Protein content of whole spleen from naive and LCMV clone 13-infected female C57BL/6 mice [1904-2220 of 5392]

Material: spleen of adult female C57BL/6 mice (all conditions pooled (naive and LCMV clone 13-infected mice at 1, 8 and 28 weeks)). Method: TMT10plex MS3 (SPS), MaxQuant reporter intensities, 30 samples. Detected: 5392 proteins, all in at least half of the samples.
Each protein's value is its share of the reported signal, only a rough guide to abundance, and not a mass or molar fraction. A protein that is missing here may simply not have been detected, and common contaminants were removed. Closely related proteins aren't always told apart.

Ccdc47 (PAT complex subunit CCDC47): 62 ppm; Hdgfl2 (Hepatoma-derived growth factor-related protein 2): 62 ppm; Pip4k2c (Phosphatidylinositol 5-phosphate 4-kinase type-2 gamma): 62 ppm; Ifi211 (Interferon-activable protein 211): 62 ppm; P01878 (Ig alpha chain C region): 62 ppm; Eed (Polycomb protein EED): 62 ppm; Cyc1 (Cytochrome c1, heme protein, mitochondrial): 62 ppm; Eif3k (Eukaryotic translation initiation factor 3 subunit K): 61 ppm; Prpsap1 (Phosphoribosyl pyrophosphate synthase-associated protein 1): 61 ppm; Idh3g (Isocitrate dehydrogenase [NAD] subunit gamma 1, mitochondrial): 61 ppm; Exoc4 (Exocyst complex component 4): 61 ppm; Rab8b (Ras-related protein Rab-8B): 61 ppm; Erbin (Erbin): 61 ppm; Tbc1d1 (TBC1 domain family member 1): 61 ppm; Pls1 (Plastin-1): 61 ppm; Atg7 (Ubiquitin-like modifier-activating enzyme ATG7): 61 ppm; Agk (Acylglycerol kinase, mitochondrial): 61 ppm; Cops3 (COP9 signalosome complex subunit 3): 61 ppm; Slc2a3 (Solute carrier family 2, facilitated glucose transporter member 3): 61 ppm; Card11 (Caspase recruitment domain-containing protein 11): 61 ppm; Rp2 (Protein XRP2): 61 ppm; Aldh1b1 (Aldehyde dehydrogenase X, mitochondrial): 61 ppm.
Pum3 (Pumilio homolog 3): 61 ppm; Septin4 (Septin-4): 61 ppm; Gbp5 (Guanylate-binding protein 5): 61 ppm; Dnajc2 (DnaJ homolog subfamily C member 2): 61 ppm; Nagk (N-acetyl-D-glucosamine kinase): 61 ppm; Tomm40 (Mitochondrial import receptor subunit TOM40 homolog): 61 ppm; Trrap (Transformation/transcription domain-associated protein): 61 ppm; Rnf40 (E3 ubiquitin-protein ligase BRE1B): 61 ppm; Gapvd1 (GTPase-activating protein and VPS9 domain-containing protein 1): 61 ppm; Sqor (Sulfide:quinone oxidoreductase, mitochondrial): 60 ppm; Apobr (Apolipoprotein B receptor): 60 ppm; Polr2h (DNA-directed RNA polymerases I, II, and III subunit RPABC3): 60 ppm; Urod (Uroporphyrinogen decarboxylase): 60 ppm; Rer1 (Protein RER1): 60 ppm; Inpp5b (Type II inositol 1,4,5-trisphosphate 5-phosphatase): 60 ppm; Mark2 (Serine/threonine-protein kinase MARK2): 60 ppm; Prp4k (Serine/threonine-protein kinase PRP4 homolog): 60 ppm; Ubqln2 (Ubiquilin-2): 60 ppm; Ttll12 (Tubulin--tyrosine ligase-like protein 12): 60 ppm; Gsta3 (Glutathione S-transferase A3): 60 ppm; Cul4b (Cullin-4B): 60 ppm; Srpra (Signal recognition particle receptor subunit alpha): 60 ppm.
Ptgr2 (Prostaglandin reductase 2): 59 ppm; Ctcf (Transcriptional repressor CTCF): 59 ppm; Ppp1cc (Serine/threonine-protein phosphatase PP1-gamma catalytic subunit): 59 ppm; Nt5e (5'-nucleotidase): 59 ppm; Fam107b (Protein FAM107B): 59 ppm; Plrg1 (Pleiotropic regulator 1): 59 ppm; Smarcd2 (SWI/SNF-related matrix-associated actin-dependent regulator of chromatin subfamily D member 2): 59 ppm; Akap13 (A-kinase anchor protein 13): 59 ppm; Mia2 (Melanoma inhibitory activity protein 2): 59 ppm; Wnk1 (Serine/threonine-protein kinase WNK1): 59 ppm; Ptbp3 (Polypyrimidine tract-binding protein 3): 59 ppm; Smap (Small acidic protein): 59 ppm; Eif2ak2 (Interferon-induced, double-stranded RNA-activated protein kinase): 59 ppm; Arhgap18 (Rho GTPase-activating protein 18): 59 ppm; Nck1 (SH2/SH3 adapter protein Nck1): 59 ppm; Smarca2 (SWI/SNF-related matrix-associated actin-dependent regulator of chromatin subfamily A member 2): 59 ppm; Rpl36 (Large ribosomal subunit protein eL36): 59 ppm; Sec23a (Protein transport protein Sec23A): 58 ppm; Bphl (Serine hydrolase BPHL): 58 ppm; Cluh (Clustered mitochondria protein homolog): 58 ppm; Hnrnpll (Heterogeneous nuclear ribonucleoprotein L-like): 58 ppm; Prkaca (cAMP-dependent protein kinase catalytic subunit alpha): 58 ppm.
Rbm10 (RNA-binding protein 10): 58 ppm; Rps27l (Small ribosomal subunit protein eS27-like): 58 ppm; Mycbp2 (E3 ubiquitin-protein ligase MYCBP2): 58 ppm; Psmb5 (Proteasome subunit beta type-5): 58 ppm; Shmt1 (Serine hydroxymethyltransferase, cytosolic): 58 ppm; Tbxas1 (Thromboxane-A synthase): 58 ppm; P01843 (Ig lambda-1 chain C region): 58 ppm; Tpd52 (Tumor protein D52): 58 ppm; Stx7 (Syntaxin-7): 58 ppm; Cd68 (Macrosialin): 58 ppm; Rrp12 (RRP12-like protein): 58 ppm; Fkbp15 (FK506-binding protein 15): 57 ppm; Pdlim4 (PDZ and LIM domain protein 4): 57 ppm; Abcb1a (ATP-dependent translocase ABCB1): 57 ppm; Aldh16a1 (Aldehyde dehydrogenase family 16 member A1): 57 ppm; Pi4ka (Phosphatidylinositol 4-kinase alpha): 57 ppm; Ufd1 (Ubiquitin recognition factor in ER-associated degradation protein 1): 57 ppm; Gfus (GDP-L-fucose synthase): 57 ppm; Acox3 (Peroxisomal acyl-coenzyme A oxidase 3): 57 ppm; Cdk11b (Cyclin-dependent kinase 11B): 57 ppm; Ndufs3 (NADH dehydrogenase [ubiquinone] iron-sulfur protein 3, mitochondrial): 57 ppm; Atp6v1d (V-type proton ATPase subunit D): 57 ppm.
Rnf114 (E3 ubiquitin-protein ligase RNF114): 57 ppm; Gzma (Granzyme A): 57 ppm; Cd48 (CD48 antigen): 57 ppm; Rab3gap2 (Rab3 GTPase-activating protein non-catalytic subunit): 57 ppm; Cpsf7 (Cleavage and polyadenylation specificity factor subunit 7): 57 ppm; Lig1 (DNA ligase 1): 57 ppm; Arpc5l (Actin-related protein 2/3 complex subunit 5-like protein): 57 ppm; Tbc1d9b (TBC1 domain family member 9B): 56 ppm; Hdac2 (Histone deacetylase 2): 56 ppm; Grap2 (GRB2-related adaptor protein 2): 56 ppm; Prmt5 (Protein arginine N-methyltransferase 5): 56 ppm; Ppp4r2 (Serine/threonine-protein phosphatase 4 regulatory subunit 2): 56 ppm; Pnlip (Pancreatic triacylglycerol lipase): 56 ppm; Ethe1 (Persulfide dioxygenase ETHE1, mitochondrial): 56 ppm; Irf3 (Interferon regulatory factor 3): 56 ppm; Adam10 (Disintegrin and metalloproteinase domain-containing protein 10): 56 ppm; Rtf1 (RNA polymerase-associated protein RTF1 homolog): 56 ppm; Helb (DNA helicase B): 56 ppm; Itih2 (Inter-alpha-trypsin inhibitor heavy chain H2): 56 ppm; Def6 (Differentially expressed in FDCP 6): 56 ppm; Birc6 (Dual E2 ubiquitin-conjugating enzyme/E3 ubiquitin-protein ligase BIRC6): 56 ppm; Prex1 (Phosphatidylinositol 3,4,5-trisphosphate-dependent Rac exchanger 1 protein): 56 ppm.
Srsf9 (Serine/arginine-rich splicing factor 9): 56 ppm; Pc (Pyruvate carboxylase, mitochondrial): 55 ppm; Fech (Ferrochelatase, mitochondrial): 55 ppm; Rela (Transcription factor p65): 55 ppm; Kif2a (Kinesin-like protein KIF2A): 55 ppm; Cul2 (Cullin-2): 55 ppm; Gak (Cyclin-G-associated kinase): 55 ppm; Prpf38b (Pre-mRNA-splicing factor 38B): 55 ppm; Srsf10 (Serine/arginine-rich splicing factor 10): 55 ppm; Nudt5 (ADP-sugar pyrophosphatase): 55 ppm; Cstb (Cystatin-B): 55 ppm; Ano6 (Anoctamin-6): 55 ppm; Pnpt1 (Polyribonucleotide nucleotidyltransferase 1, mitochondrial): 55 ppm; Washc4 (WASH complex subunit 4): 55 ppm; Abhd12 (Lysophosphatidylserine lipase ABHD12): 55 ppm; Dysf (Dysferlin): 55 ppm; Fcrla (Fc receptor-like A): 55 ppm; Tjp1 (Tight junction protein 1): 55 ppm; Elp1 (Elongator complex protein 1): 55 ppm; Itga8 (Integrin alpha-8): 55 ppm; Mccc1 (Methylcrotonoyl-CoA carboxylase subunit alpha, mitochondrial): 55 ppm; Golga3 (Golgin subfamily A member 3): 54 ppm.
Ppwd1 (Peptidylprolyl isomerase domain and WD repeat-containing protein 1): 54 ppm; Ccdc88a (Girdin): 54 ppm; Mfap1b/Mfap1a (Microfibrillar-associated protein 1B): 54 ppm; Akr1c13 (Aldo-keto reductase family 1 member C13): 54 ppm; Gmds (GDP-mannose 4,6 dehydratase): 54 ppm; Ergic1 (Endoplasmic reticulum-Golgi intermediate compartment protein 1): 54 ppm; Nek7 (Serine/threonine-protein kinase Nek7): 54 ppm; Cds2 (Phosphatidate cytidylyltransferase 2): 54 ppm; Nudcd1 (NudC domain-containing protein 1): 54 ppm; Ppil2 (RING-type E3 ubiquitin-protein ligase PPIL2): 54 ppm; V-AKT (AKT kinase-transforming protein): 54 ppm; Man2b1 (Lysosomal alpha-mannosidase): 54 ppm; Ago1 (Protein argonaute-1): 54 ppm; Oard1 (ADP-ribose glycohydrolase OARD1): 54 ppm; Dnaja3 (DnaJ homolog subfamily A member 3, mitochondrial): 54 ppm; Hspa14 (Heat shock 70 kDa protein 14): 53 ppm; Vipas39 (Spermatogenesis-defective protein 39 homolog): 53 ppm; Cryz (Quinone oxidoreductase): 53 ppm; Hpf1 (Histone PARylation factor 1): 53 ppm; Dhrs7 (Dehydrogenase/reductase SDR family member 7): 53 ppm; Nfyc (Nuclear transcription factor Y subunit gamma): 53 ppm; Tmx1 (Thioredoxin-related transmembrane protein 1): 53 ppm.
Cr2 (Complement receptor type 2): 53 ppm; Fkbp8 (Peptidyl-prolyl cis-trans isomerase FKBP8): 53 ppm; Myo6 (Unconventional myosin-VI): 53 ppm; Btf3l4 (Transcription factor BTF3 homolog 4): 53 ppm; Fundc2 (FUN14 domain-containing protein 2): 53 ppm; Znfx1 (NFX1-type zinc finger-containing protein 1): 53 ppm; Cisd1 (CDGSH iron-sulfur domain-containing protein 1): 53 ppm; Fscn1 (Fascin): 53 ppm; Npepl1 (Probable aminopeptidase NPEPL1): 53 ppm; P01881 (Ig delta chain C region secreted form): 53 ppm; Yy1 (Transcriptional repressor protein YY1): 53 ppm; Skic8 (Superkiller complex protein 8): 53 ppm; Acp2 (Lysosomal acid phosphatase): 53 ppm; Afg2a (ATPase family gene 2 protein homolog A): 53 ppm; Aimp2 (Aminoacyl tRNA synthase complex-interacting multifunctional protein 2): 52 ppm; Efemp1 (EGF-containing fibulin-like extracellular matrix protein 1): 52 ppm; Pum1 (Pumilio homolog 1): 52 ppm; Maoa (Amine oxidase [flavin-containing] A): 52 ppm; Clasp2 (CLIP-associating protein 2): 52 ppm; Pym1 (Partner of Y14 and mago): 52 ppm; Aak1 (AP2-associated protein kinase 1): 52 ppm; Dhx29 (ATP-dependent RNA helicase DHX29): 52 ppm.
Papss1 (Bifunctional 3'-phosphoadenosine 5'-phosphosulfate synthase 1): 52 ppm; Pik3cd (Phosphatidylinositol 4,5-bisphosphate 3-kinase catalytic subunit delta isoform): 52 ppm; Ogfr (Opioid growth factor receptor): 52 ppm; Sell (L-selectin): 52 ppm; Csnk2b (Casein kinase II subunit beta): 52 ppm; Ganc (Neutral alpha-glucosidase C): 52 ppm; Pdxdc1 (Pyridoxal-dependent decarboxylase domain-containing protein 1): 52 ppm; Gmppa (Mannose-1-phosphate guanylyltransferase regulatory subunit alpha): 52 ppm; Abcb7 (Iron-sulfur clusters transporter ABCB7, mitochondrial): 52 ppm; Bud31 (Protein BUD31 homolog): 52 ppm; Mob4 (MOB-like protein phocein): 51 ppm; Rab27b (Ras-related protein Rab-27B): 51 ppm; Zap70 (Tyrosine-protein kinase ZAP-70): 51 ppm; Wdr12 (Ribosome biogenesis protein WDR12): 51 ppm; Arglu1 (Arginine and glutamate-rich protein 1): 51 ppm; Gyg1 (Glycogenin-1): 51 ppm; Gimap9 (GTPase IMAP family member 9): 51 ppm; Sf3a2 (Splicing factor 3A subunit 2): 51 ppm; Igfbp7 (Insulin-like growth factor-binding protein 7): 51 ppm; Gmip (GEM-interacting protein): 51 ppm; Gucy1b1 (Guanylate cyclase soluble subunit beta-1): 51 ppm; Ccdc22 (Coiled-coil domain-containing protein 22): 51 ppm.
Rabep2 (Rab GTPase-binding effector protein 2): 51 ppm; Pdcd6 (Programmed cell death protein 6): 51 ppm; Hook3 (Protein Hook homolog 3): 51 ppm; Ifi35 (Interferon-induced 35 kDa protein homolog): 51 ppm; Gclc (Glutamate--cysteine ligase catalytic subunit): 51 ppm; Smarcc1 (SWI/SNF complex subunit SMARCC1): 51 ppm; Tinagl1 (Tubulointerstitial nephritis antigen-like): 51 ppm; Synj1 (Synaptojanin-1): 51 ppm; Sms (Spermine synthase): 51 ppm; Arrb2 (Beta-arrestin-2): 51 ppm; Qki (KH domain-containing RNA-binding protein QKI): 51 ppm; Lcp2 (Lymphocyte cytosolic protein 2): 50 ppm; Ifit1 (Antiviral innate immune response effector IFIT1): 50 ppm; Fdxr (NADPH:adrenodoxin oxidoreductase, mitochondrial): 50 ppm; Cpsf2 (Cleavage and polyadenylation specificity factor subunit 2): 50 ppm; Mri1 (Methylthioribose-1-phosphate isomerase): 50 ppm; Samm50 (Sorting and assembly machinery component 50 homolog): 50 ppm; Npc1 (NPC intracellular cholesterol transporter 1): 50 ppm; Phf6 (PHD finger protein 6): 50 ppm; Agps (Alkyldihydroxyacetonephosphate synthase, peroxisomal): 50 ppm; Nhlrc2 (NHL repeat-containing protein 2): 50 ppm; Sh3bgrl3 (SH3 domain-binding glutamic acid-rich-like protein 3): 50 ppm.
Cops6 (COP9 signalosome complex subunit 6): 50 ppm; Sf3b4 (Splicing factor 3B subunit 4): 50 ppm; Ppil4 (Peptidyl-prolyl cis-trans isomerase-like 4): 50 ppm; Gstt2 (Glutathione S-transferase theta-2): 50 ppm; Surf4 (Surfeit locus protein 4): 50 ppm; Shtn1 (Shootin-1): 50 ppm; Rcsd1 (CapZ-interacting protein): 50 ppm; Dffa (DNA fragmentation factor subunit alpha): 50 ppm; Psmd9 (26S proteasome non-ATPase regulatory subunit 9): 50 ppm; Myo5a (Unconventional myosin-Va): 50 ppm; Postn (Periostin): 50 ppm; Prpsap2 (Phosphoribosyl pyrophosphate synthase-associated protein 2): 50 ppm; Cetn2 (Centrin-2): 50 ppm; Stag1 (Cohesin subunit SA-1): 50 ppm; Rae1 (mRNA export factor): 50 ppm; Ppp1cb (Serine/threonine-protein phosphatase PP1-beta catalytic subunit): 50 ppm; Cdk1 (Cyclin-dependent kinase 1): 50 ppm; Edc4 (Enhancer of mRNA-decapping protein 4): 49 ppm; Hsdl1 (Inactive hydroxysteroid dehydrogenase-like protein 1): 49 ppm; Map2k3 (Dual specificity mitogen-activated protein kinase kinase 3): 49 ppm; Magt1 (Dolichyl-diphosphooligosaccharide--protein glycosyltransferase subunit MAGT1): 49 ppm; Rftn1 (Raftlin): 49 ppm.
Ubash3b (Ubiquitin-associated and SH3 domain-containing protein B): 49 ppm; Cc2d1b (Coiled-coil and C2 domain-containing protein 1B): 49 ppm; Rfc2 (Replication factor C subunit 2): 49 ppm; Ndufa8 (NADH dehydrogenase [ubiquinone] 1 alpha subcomplex subunit 8): 49 ppm; Fhl2 (Four and a half LIM domains protein 2): 49 ppm; Ttc38 (Tetratricopeptide repeat protein 38): 49 ppm; Uba3 (NEDD8-activating enzyme E1 catalytic subunit): 49 ppm; Fam50a (Protein FAM50A): 49 ppm; Isg20 (Interferon-stimulated gene 20 kDa protein): 49 ppm; Serpina1d (Alpha-1-antitrypsin 1-4): 49 ppm; Cggbp1 (CGG triplet repeat-binding protein 1): 49 ppm; Clpp (ATP-dependent Clp protease proteolytic subunit, mitochondrial): 49 ppm; Pea15 (Astrocytic phosphoprotein PEA-15): 48 ppm; Czib (CXXC motif containing zinc binding protein): 48 ppm; Pecam1 (Platelet endothelial cell adhesion molecule): 48 ppm; Rel (Proto-oncogene c-Rel): 48 ppm; Colgalt1 (Procollagen galactosyltransferase 1): 48 ppm; Naxd (ATP-dependent (S)-NAD(P)H-hydrate dehydratase): 48 ppm; Cfl2 (Cofilin-2): 48 ppm; Fkbp2 (Peptidyl-prolyl cis-trans isomerase FKBP2): 48 ppm; Atp5pf (ATP synthase peripheral stalk subunit F6, mitochondrial): 48 ppm; Nae1 (NEDD8-activating enzyme E1 regulatory subunit): 48 ppm.
Nemf (Ribosome quality control complex subunit NEMF): 48 ppm; Tsfm (Elongation factor Ts, mitochondrial): 48 ppm; Pde2a (cGMP-dependent 3',5'-cyclic phosphodiesterase): 48 ppm; Prkar2a (cAMP-dependent protein kinase type II-alpha regulatory subunit): 48 ppm; Adprs (ADP-ribosylhydrolase ARH3): 48 ppm; Ndufb7 (NADH dehydrogenase [ubiquinone] 1 beta subcomplex subunit 7): 48 ppm; Tnpo3 (Transportin-3): 48 ppm; Dnajc5 (DnaJ homolog subfamily C member 5): 48 ppm; Rnf20 (E3 ubiquitin-protein ligase BRE1A): 48 ppm; Arid1a (AT-rich interactive domain-containing protein 1A): 48 ppm; Glul (Glutamine synthetase): 48 ppm; Nhp2 (H/ACA ribonucleoprotein complex subunit 2): 48 ppm; Dpp7 (Dipeptidyl peptidase 2): 47 ppm; Snx12 (Sorting nexin-12): 47 ppm; Nop16 (Nucleolar protein 16): 47 ppm; Cyb5r1 (NADH-cytochrome b5 reductase 1): 47 ppm; Ndufb5 (NADH dehydrogenase [ubiquinone] 1 beta subcomplex subunit 5, mitochondrial): 47 ppm; Fam3c (Protein FAM3C): 47 ppm; Morf4l1 (Mortality factor 4-like protein 1): 47 ppm; Vamp3/Vamp2 (Vesicle-associated membrane protein 3): 47 ppm; Parp9 (Protein mono-ADP-ribosyltransferase PARP9): 47 ppm; G3bp2 (Ras GTPase-activating protein-binding protein 2): 47 ppm.
Faf1 (FAS-associated factor 1): 47 ppm; Ftsj3 (pre-rRNA 2'-O-ribose RNA methyltransferase FTSJ3): 47 ppm; Tmem109 (Voltage-gated monoatomic cation channel TMEM109): 47 ppm; Slmap (Sarcolemmal membrane-associated protein): 47 ppm; Adar (Double-stranded RNA-specific adenosine deaminase): 47 ppm; Snf8 (Vacuolar-sorting protein SNF8): 47 ppm; Ctr9 (RNA polymerase-associated protein CTR9 homolog): 47 ppm; Rbbp6 (E3 ubiquitin-protein ligase RBBP6): 47 ppm; Nqo2 (Ribosyldihydronicotinamide dehydrogenase [quinone]): 47 ppm; Cops8 (COP9 signalosome complex subunit 8): 47 ppm; Bag6 (Large proline-rich protein BAG6): 46 ppm; Abcd1 (ATP-binding cassette sub-family D member 1): 46 ppm; Camk1d (Calcium/calmodulin-dependent protein kinase type 1D): 46 ppm; Timm50 (Mitochondrial import inner membrane translocase subunit TIM50): 46 ppm; Cherp (Calcium homeostasis endoplasmic reticulum protein): 46 ppm; Dtx3l (E3 ubiquitin-protein ligase DTX3L): 46 ppm; Stmn2 (Stathmin-2): 46 ppm; Serpina3n (Serine protease inhibitor A3N): 46 ppm; Cdh11 (Cadherin-11): 46 ppm; Atg3 (Ubiquitin-like-conjugating enzyme ATG3): 46 ppm; Grk6 (G protein-coupled receptor kinase 6): 46 ppm; Uqcrq (Cytochrome b-c1 complex subunit 8): 46 ppm.
Ablim1 (Actin-binding LIM protein 1): 46 ppm; Inpp1 (Inositol polyphosphate 1-phosphatase): 46 ppm; Mcmbp (Mini-chromosome maintenance complex-binding protein): 46 ppm; Pfdn2 (Prefoldin subunit 2): 46 ppm; Trappc11 (Trafficking protein particle complex subunit 11): 46 ppm; Rnasel (2-5A-dependent ribonuclease): 46 ppm; Itsn1 (Intersectin-1): 46 ppm; Ndufa13 (NADH dehydrogenase [ubiquinone] 1 alpha subcomplex subunit 13): 46 ppm; Tmed4 (Transmembrane emp24 domain-containing protein 4): 46 ppm.